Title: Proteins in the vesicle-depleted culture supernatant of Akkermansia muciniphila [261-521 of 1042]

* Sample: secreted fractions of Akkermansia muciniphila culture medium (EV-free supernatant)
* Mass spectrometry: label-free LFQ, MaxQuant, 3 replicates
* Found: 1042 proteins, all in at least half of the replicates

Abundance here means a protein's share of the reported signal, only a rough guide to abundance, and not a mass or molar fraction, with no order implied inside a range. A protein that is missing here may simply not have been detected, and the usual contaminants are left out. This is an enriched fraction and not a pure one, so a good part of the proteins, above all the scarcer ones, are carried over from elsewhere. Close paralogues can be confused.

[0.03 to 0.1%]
Adenosylhomocysteinase (ahcY) [B2UR10]; NUDIX hydrolase (Amuc_0001) [B2UL59]; Bifunctional chorismate mutase/prephenate dehydratase (Amuc_0009) [B2UL67]; YD repeat protein (Amuc_0036) [B2UL94]; Hyalurononglucosaminidase (Amuc_0052) [B2ULA9]; ATPase AAA-2 domain protein (Amuc_0059) [B2ULB6]; Alpha-N-acetylglucosaminidase (Amuc_0060) [B2ULB7]; 5-oxopent-3-ene-1,2,5-tricarboxylate decarboxylase (Amuc_0064) [B2ULC0]; GatB/YqeY domain protein (Amuc_0067) [B2ULC3]; PfkB domain protein (Amuc_0075) [B2ULD1]; DUF488 domain-containing protein (Amuc_0089) [B2ULP0]; Transcriptional regulator, TraR/DksA family (Amuc_0096) [B2ULP7]; ROK family protein (Amuc_0097) [B2ULP8]; Tubulin/FtsZ GTPase (Amuc_0152) [B2ULV2]; Twitching motility protein (Amuc_0165) [B2ULW5]; Peptidase S1 and S6 chymotrypsin/Hap (Amuc_0176) [B2ULX6]; Cysteine desulfurase (Amuc_0193) [B2UM88]; Uncharacterized protein (Amuc_0229) [B2UMC3]; Arsenate reductase and related (Amuc_0237) [B2UMD1]; Beta-lactamase domain protein (Amuc_0238) [B2UMD2]; Xylose isomerase domain protein TIM barrel (Amuc_0254) [B2UME8]; DUF177 domain-containing protein (Amuc_0267) [B2UMG1]; Histidine triad (HIT) protein (Amuc_0268) [B2UMG2]; Putative signal transduction protein with EFhand domain (Amuc_0274) [B2UMR0]; Glycoside hydrolase family 2 sugar binding (Amuc_0290) [B2UMS6]; Thioesterase superfamily protein (Amuc_0310) [B2UMU6]; Acetyltransferase (Amuc_0384) [B2UNB1].
Coagulation factor 5/8 type domain protein (Amuc_0392) [B2UNB9]; Ankyrin (Amuc_0418) [B2UNE4]; CinA-like protein (Amuc_0430) [B2UNF6]; Pyruvate kinase (Amuc_0431) [B2UNF7]; FeS assembly ATPase SufC (Amuc_0487) [B2UNV5]; FeS assembly protein SufB (Amuc_0488) [B2UNV6]; SufBD protein (Amuc_0489) [B2UNV7]; Uncharacterized protein (Amuc_0513) [B2UNY1]; KpsF/GutQ family protein (Amuc_0523) [B2UNZ1]; Lipoprotein (Amuc_0524) [B2UNZ2]; GreA/GreB family elongation factor (Amuc_0531) [B2UNZ9]; Uncharacterized protein (Amuc_0533) [B2UP01]; Phosphoribosylformylglycinamidine synthase (Amuc_0535) [B2UP03]; Uncharacterized protein (Amuc_0536) [B2UP04]; Indole-3-glycerol-phosphate synthase (Amuc_0552) [B2UP20]; 3-5 exonuclease (Amuc_0573) [B2UPD3]; Threonine ammonia-lyase (Amuc_0585) [B2UPE5]; Flavin_Reduct domain-containing protein (Amuc_0597) [B2UPF7]; Exo-alpha-sialidase (Amuc_0625) [B2UPI5]; 3-dehydroquinate synthase (Amuc_0671) [B2UPX3]; UDP-N-acetylmuramate (Amuc_0681) [B2UPY3]; HlyD family efflux transporter periplasmic adaptor subunit (Amuc_0694) [B2UPZ6]; GTP-binding protein TypA (Amuc_0722) [B2UQ24]; YD repeat protein (Amuc_0735) [B2UQ36]; Transferase hexapeptide repeat containing protein (Amuc_0739) [B2UQ40]; Phosphoesterase RecJ domain protein (Amuc_0750) [B2UQ51]; BFN domain-containing protein (Amuc_0767) [B2UQ67].
Ferripyochelin binding protein (Fbp) (Amuc_0768) [B2UQ68]; Radical SAM domain protein (Amuc_0791) [B2UQ90]; Radical SAM domain protein (Amuc_0792) [B2UQ91]; Acetolactate synthase (Amuc_0809) [B2UQA7]; DNA repair protein RecN (Amuc_0877) [B2UQH5]; Dehydrogenase E1 component (Amuc_0887) [B2UQI5]; PepSY_like domain-containing protein (Amuc_0895) [B2UQJ3]; Uroporphyrinogen III methylase (Amuc_0896) [B2UQJ4]; Biotin/lipoyl attachment domain-containing protein (Amuc_0947) [B2UQP4]; Peptidyl-prolyl cis-trans isomerase (Amuc_0949) [B2UQP6]; Exodeoxyribonuclease III (Amuc_0958) [B2UQQ5]; Succinate dehydrogenase or fumarate reductase, flavoprotein subunit (Amuc_0985) [B2UQS9]; Uncharacterized protein (Amuc_0987) [B2UQT1]; TatD-related deoxyribonuclease (Amuc_0988) [B2UQT2]; Beta-N-acetylhexosaminidase (Amuc_1032) [B2UQX3]; Sulfatase (Amuc_1033) [B2UQX4]; L-aspartate oxidase (Amuc_1079) [B2UR20]; ROK family protein (Amuc_1094) [B2UR35]; Glutamyl aminopeptidase (Amuc_1103) [B2UR44]; Sulfate transporter/antisigma-factor antagonist STAS (Amuc_1122) [B2UR63]; YD repeat protein (Amuc_1143) [B2UR84]; Lipocalin family protein (Amuc_1177) [B2URB7]; LL-diaminopimelate aminotransferase (Amuc_1185) [B2URC5]; Mannose-1-phosphate guanylyltransferase (GDP) (Amuc_1192) [B2URD2]; DUF302 domain-containing protein (Amuc_1196) [B2URD6]; Alpha-N-acetylglucosaminidase (Amuc_1220) [B2URG0]; Orotidine-5-phosphate decarboxylase (Amuc_1223) [B2URG3].
Pyrophosphate phospho-hydrolase (Amuc_1225) [B2URG5]; Tetratricopeptide TPR_2 repeat protein (Amuc_1240) [B2URI0]; Inositol-1-monophosphatase (Amuc_1242) [B2URI2]; Quinolinate phosphoribosyltransferase [decarboxylating] (Amuc_1263) [B2URK3]; DNA topoisomerase (ATP-hydrolyzing) (Amuc_1286) [B2URM6]; Polymer-forming cytoskeletal protein (Amuc_1317) [B2URQ6]; Histidine--tRNA ligase (Amuc_1397) [B2UKU8]; Hydrogenase accessory protein HypB (Amuc_1398) [B2UKU9]; Hydrogenase expression/formation protein HypE (Amuc_1402) [B2UKV3]; Glycosyl hydrolase family 98 putative carbohydrate binding module (Amuc_1438) [B2UKY7]; Haloacid dehalogenase domain protein hydrolase (Amuc_1462) [B2UL11]; FAD linked oxidase domain protein (Amuc_1466) [B2UL15]; Thioredoxin domain-containing protein (Amuc_1484) [B2UL33]; YicC family protein (Amuc_1488) [B2UL37]; Type III restriction protein res subunit (Amuc_1522) [B2ULF6]; Anthranilate synthase (Amuc_1531) [B2ULG5]; Citrate synthase (Amuc_1572) [B2ULK6]; DNA-directed RNA polymerase, omega subunit (Amuc_1577) [B2ULL0]; Type II secretion system protein E (Amuc_1586) [B2ULL9]; FeS assembly SUF system protein SufT (Amuc_1600) [B2ULN3]; Ferredoxin (Amuc_1611) [B2ULY7]; NADH dehydrogenase (Quinone) (Amuc_1612) [B2ULY8]; NADH dehydrogenase (Ubiquinone) 24 kDa subunit (Amuc_1613) [B2ULY9]; 4-alpha-glucanotransferase (Amuc_1621) [B2ULZ7]; Acetolactate synthase (Amuc_1650) [B2UM25]; 2-oxoglutarate dehydrogenase complex component E2 (Amuc_1692) [B2UM66]; Uncharacterized protein (Amuc_1704) [B2UMG6].
NAD-dependent epimerase/dehydratase (Amuc_1726) [B2UMI8]; Delta-aminolevulinic acid dehydratase (Amuc_1730) [B2UMJ2]; 1,4-alpha-glucan branching enzyme (Amuc_1751) [B2UML3]; Fe-S metabolism associated SufE (Amuc_1753) [B2UML5]; Phosphoenolpyruvate-protein phosphotransferase (Amuc_1756) [B2UML8]; Secreted protein (Amuc_1767) [B2UMM9]; Transcriptional regulator, AsnC family (Amuc_1770) [B2UMN2]; Aminotransferase (Amuc_1771) [B2UMN3]; Aldo/keto reductase (Amuc_1775) [B2UMN7]; Peptidase S15 (Amuc_1801) [B2UN08]; Carboxymuconolactone decarboxylase (Amuc_1806) [B2UN13]; Aldo/keto reductase (Amuc_1807) [B2UN14]; NAD(P)H dehydrogenase (Quinone) (Amuc_1809) [B2UN16]; Alpha amylase catalytic region (Amuc_1812) [B2UN19]; Enolase C-terminal domain-containing protein (Amuc_1816) [B2UN23]; PA14 domain-containing protein (Amuc_1823) [B2UN30]; Pirin domain protein (Amuc_1827) [B2UN34]; Thioredoxin domain (Amuc_1841) [B2UN47]; Alanine racemase (Amuc_1850) [B2UN53]; Beta-lactamase domain protein (Amuc_1883) [B2UN86]; Aspartokinase (Amuc_1965) [B2UNR2]; Vitamin B12-dependent ribonucleotide reductase (Amuc_1970) [B2UNR7]; Tryptophanase (Amuc_1995) [B2UP35]; Beta-N-acetylhexosaminidase (Amuc_2019) [B2UP58]; Beta-lactamase domain protein (Amuc_2026) [B2UP65]; Methylmalonyl-CoA carboxytransferase (Amuc_2034) [B2UP73]; Peptidase C39-like domain-containing protein (Amuc_2035) [B2UP74].
Iron-sulfur cluster carrier protein (Amuc_2037) [B2UP76]; PUR-alpha/beta/gamma DNA/RNA-binding (Amuc_2038) [B2UP77]; Phosphoesterase (Amuc_2046) [B2UP85]; Rubrerythrin domain-containing protein (Amuc_2056) [B2UP95]; Thioredoxin domain-containing protein (Amuc_2057) [B2UP96]; D-ribose pyranase (Amuc_2101) [B2UPN2]; Alcohol dehydrogenase zinc-binding domain protein (Amuc_2116) [B2UPP7]; Nitrilase/cyanide hydratase and apolipoprotein N-acyltransferase (Amuc_2118) [B2UPP9]; ATPase associated with various cellular activities AAA_3 (Amuc_2119) [B2UPQ0]; Nickel-dependent hydrogenase large subunit (Amuc_2129) [B2UPR0]; Uncharacterized protein (Amuc_2133) [B2UPR4]; Beta-hexosaminidase Amuc_2136 (Amuc_2136) [B2UPR7]; 6-carboxy-5,6,7,8-tetrahydropterin synthase (Amuc_2146) [B2UPS6]; Quinolinate synthase (Amuc_2150) [B2UPT0]; YD repeat protein (Amuc_2152) [B2UPT2]; Uncharacterized protein (Amuc_2155) [B2UPT5]; Oxidoreductase domain protein (Amuc_2166) [B2UPU5]; Acetylglutamate kinase (argB) [B2URE3]; Arginine--tRNA ligase (argS) [B2UPU8]; 3-dehydroquinate synthase (aroB) [B2URF8]; Chorismate synthase (aroC) [B2UNJ5]; ATP synthase subunit alpha (atpA) [B2UNX6]; ATP synthase subunit beta (atpD) [B2UNX4]; Biotin synthase (bioB) [B2UNW0]; Carbamoyl phosphate synthase small chain (carA) [B2URJ0]; Cytidylate kinase (cmk) [B2UPF4]; Cysteine--tRNA ligase (cysS) [B2UQX2].
D-alanine--D-alanine ligase (ddl) [B2UPW3]; Chaperone protein DnaJ (dnaJ) [B2UL09]; GDP-L-fucose synthase (fcl) [B2URI8]; L-fuculokinase (fucK) [B2UN37]; Aminomethyltransferase (gcvT) [B2UNH2]; 2,3-bisphosphoglycerate-dependent phosphoglycerate mutase (gpmA) [B2UQ72]; Histidinol-phosphate aminotransferase (hisC) [B2UPR9]; Phosphoribosyl-AMP cyclohydrolase (hisI) [B2UPH1]; ADP-L-glycero-D-manno-heptose-6-epimerase (hldD) [B2UQ57]; Translation initiation factor IF-2 (infB) [B2UQQ3]; 2-C-methyl-D-erythritol 2,4-cyclodiphosphate synthase (ispF) [B2URI3]; 4-hydroxy-3-methylbut-2-en-1-yl diphosphate synthase (flavodoxin) (ispG) [B2UKT9]; 3-deoxy-manno-octulosonate cytidylyltransferase (kdsB) [B2ULW9]; 2-isopropylmalate synthase (leuA) [B2ULC1]; Acyl-[acyl-carrier-protein]--UDP-N-acetylglucosamine O-acyltransferase (lpxA) [B2ULY0]; Methionine aminopeptidase (map) [B2UQN2]; Homoserine O-acetyltransferase (metXA) [B2ULH3]; Multifunctional fusion protein (msrB) [B2UQK3]; UDP-N-acetylglucosamine 1-carboxyvinyltransferase (murA) [B2UNJ3]; Multifunctional fusion protein (murB) [B2UPW2]; UDP-N-acetylmuramoyl-L-alanyl-D-glutamate--2,6-diaminopimelate ligase (murE) [B2UPL3]; UDP-N-acetylmuramoyl-tripeptide--D-alanyl-D-alanine ligase (murF) [B2UPL4]; Aspartate 1-decarboxylase (panD) [B2UQ48]; Peptidase T (pepT) [B2UNN9]; Phenylalanine--tRNA ligase alpha subunit (pheS) [B2UP39]; Phosphate acyltransferase (plsX) [B2UMF9]; DNA polymerase I (polA) [B2UNN5].
Peptide chain release factor 1 (prfA) [B2UL99]; Ribose-phosphate pyrophosphokinase (prs) [B2UL20]; Phosphoribosylamine--glycine ligase (purD) [B2UN65]; N5-carboxyaminoimidazole ribonucleotide mutase (purE) [B2ULR5]; Aspartate carbamoyltransferase catalytic subunit (pyrB) [B2ULR3]; CTP synthase (pyrG) [B2ULX0]; Bifunctional protein PyrR (pyrR) [B2ULR4]; Ribosome-binding factor A (rbfA) [B2UQQ2]; Protein RecA (recA) [B2UPW5]; Riboflavin biosynthesis protein RibBA (ribBA) [B2UNE8]; 6,7-dimethyl-8-ribityllumazine synthase (ribH) [B2UNE9]; Ribosomal protein uS12 methylthiotransferase RimO (rimO) [B2ULZ9]; Large ribosomal subunit protein uL2 (rplB) [B2UMT7]; Large ribosomal subunit protein uL22 (rplV) [B2UMT4]; Large ribosomal subunit protein bL28 (rpmB) [B2URC9]; 30S ribosomal protein S2 (rpsB) [B2UPX6]; Small ribosomal subunit protein uS4 (rpsD) [B2UNG3]; Small ribosomal subunit protein uS12 (rpsL) [B2UMU4]; Small ribosomal subunit protein uS15 (rpsO) [B2UNB0]; Small ribosomal subunit protein bS21 (rpsU) [B2UNE2]; Ribosomal RNA small subunit methyltransferase A (rsmA) [B2UR67]; Protein translocase subunit SecA (secA) [B2UPV6]; Thiamine-phosphate synthase (thiE) [B2UP54]; Thiazole synthase (thiG) [B2UQ18]; Tryptophan synthase alpha chain (trpA) [B2ULH0]; Tryptophan synthase beta chain (trpB) [B2ULG9].

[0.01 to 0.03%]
Glycosyl hydrolase family 98 putative carbohydrate-binding module domain-containing protein (Amuc_0026) [B2UL84]; 2-C-methyl-D-erythritol 4-phosphate cytidylyltransferase (Amuc_0068) [B2ULC4]; Agmatine deiminase (Amuc_0117) [B2ULR8]; Uncharacterized protein (Amuc_0118) [B2ULR9]; Phosphomethylpyrimidine kinase (Amuc_0223) [B2UMB7]; Threonylcarbamoyl-AMP synthase (Amuc_0269) [B2UMG3]; TPR repeat-containing protein (Amuc_0316) [B2UMV2]; Secreted protein (Amuc_0355) [B2UMY8]; Lipoprotein (Amuc_0360) [B2UMZ3]; Type II toxin-antitoxin system RelE/ParE family toxin (Amuc_0462) [B2UNI8]; Nudix hydrolase domain-containing protein (Amuc_0467) [B2UNT5]; DUF5069 domain-containing protein (Amuc_0504) [B2UNX2]; Thioesterase superfamily protein (Amuc_0568) [B2UPC8]; Glycosyl hydrolase (Amuc_1120) [B2UR61]; Oxidoreductase domain protein (Amuc_1216) [B2URF6].
Peptidase M16 domain protein (Amuc_1312) [B2URQ1]; Excinuclease ABC, A subunit (Amuc_1452) [B2UL01]; Polymer-forming cytoskeletal protein (Amuc_1454) [B2UL03]; 3-dehydroquinate dehydratase (Amuc_1495) [B2UL44]; Iron-containing alcohol dehydrogenase (Amuc_1566) [B2ULK0]; Type II secretion system protein E (Amuc_1585) [B2ULL8]; Riboflavin synthase, alpha subunit (Amuc_1618) [B2ULZ4]; Carboxynorspermidine/carboxyspermidine decarboxylase (Amuc_1657) [B2UM32]; Sulfatase (Amuc_1755) [B2UML7]; Phosphotransferase system, phosphocarrier protein HPr (Amuc_1757) [B2UML9]; von Willebrand factor type A (Amuc_1777) [B2UMN9]; Aminotransferase class I and II (Amuc_1798) [B2UN05]; Glycoside hydrolase family 57 (Amuc_1868) [B2UN71]; Site-specific DNA-methyltransferase (adenine-specific) (Amuc_1915) [B2UNL2]; Methionine synthase (Amuc_1961) [B2UNQ8].
Sel1 domain protein repeat-containing protein (Amuc_1976) [B2UNS3]; DEAD/DEAH box helicase domain protein (Amuc_2025) [B2UP64]; 3-phosphoshikimate 1-carboxyvinyltransferase (aroA) [B2UN97]; GTPase Der (der) [B2UMV5]; GTP cyclohydrolase FolE2 (folE2) [B2ULP4]; Alpha-1,3-galactosidase B (glaB) [B2UNU8]; Phosphoheptose isomerase (gmhA) [B2UNE0]; Glutamate-1-semialdehyde 2,1-aminomutase (hemL) [B2UNE3]; Imidazole glycerol phosphate synthase subunit HisH (hisH) [B2UL24]; Translation initiation factor IF-3 (infC) [B2UMJ5]; tRNA-2-methylthio-N(6)-dimethylallyladenosine synthase (miaB) [B2UQE7]; Polyphosphate kinase (ppk) [B2UQN5]; Pyrroline-5-carboxylate reductase (proC) [B2UP30]; Dihydroorotase (pyrC) [B2UP66]; Ribosomal silencing factor RsfS (rsfS) [B2UMY0].
Phosphomethylpyrimidine synthase (thiC) [B2UN46].